**PF3D7_0103800 – Actin-related protein in Plasmodium falciparum [Q8I2A2]**

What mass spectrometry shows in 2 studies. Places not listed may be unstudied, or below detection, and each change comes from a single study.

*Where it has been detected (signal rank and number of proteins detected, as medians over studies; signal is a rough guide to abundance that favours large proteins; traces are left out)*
stage V gametocytes; rank 710 of 2300 (1 study)
gametocytes; rank 1500 of 4300 (1 study)
cultured cells; rank 2200 of 4100 (1 study)

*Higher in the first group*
Plasmodium falciparum IGP2 gametocytes in cultured human red blood cells; DPL deletion vs wild type, day 6: 2x (n=4)
Plasmodium falciparum IGP2 gametocytes in cultured human red blood cells; DPL deletion vs wild type, day 9: 1.8x (n=4)
Plasmodium falciparum IGP2 gametocytes in cultured human red blood cells; DPL deletion vs wild type, day 12: 1.5x (n=4)

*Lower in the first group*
Plasmodium falciparum parasites in cultured human red blood cells, whole cell lysate; GID1 knockout vs wild type: 1.7x (n=5)
Plasmodium falciparum parasites in cultured human red blood cells, whole cell lysate; GID2 knockout vs wild type: 3.4x (n=5)
Plasmodium falciparum gametocytes in cultured human red blood cells; GD1 knockout vs wild type, day 5: 2.3x (n=5)